# Mus musculus Protein KRBA1 (Krba1) [Q6NXZ1]

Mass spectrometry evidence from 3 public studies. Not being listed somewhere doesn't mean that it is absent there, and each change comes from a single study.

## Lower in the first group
day 3 vs day 0 of reprogramming, wild-type, in mouse embryonic fibroblasts and early iPSC colonies during reprogramming with Yamanaka factors: 8x (n=3)
IgE and IL-33 vs untreated, in cultured primary mouse mast cells: quantified only in untreated (n=4)
IL-4 and IL-33 vs untreated, in cultured primary mouse mast cells: 1.5x (n=4)
IgE, IL-4 and IL-33 vs untreated, in cultured primary mouse mast cells: 4.5x (n=4)

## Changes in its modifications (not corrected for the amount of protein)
S787 phosphorylation (Q6NXZ1): etoposide (0.5 µM, 4 h) vs untreated, in mouse embryonic stem cells grown in SILAC medium: 1.6x higher (n=2)